**AP3D1, AP-3 complex subunit delta domain-containing protein in Felis catus [A0A2I2V2M0]**

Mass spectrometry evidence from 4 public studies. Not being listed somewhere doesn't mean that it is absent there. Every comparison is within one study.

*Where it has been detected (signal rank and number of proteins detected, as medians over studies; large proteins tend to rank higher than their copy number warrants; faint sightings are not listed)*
brain — #800 of 1300 (1 study)
blood serum — #1000 of 1600 (1 study)
renal cortex — #1800 of 2600 (1 study)
oocytes — #2100 of 3200 (1 study)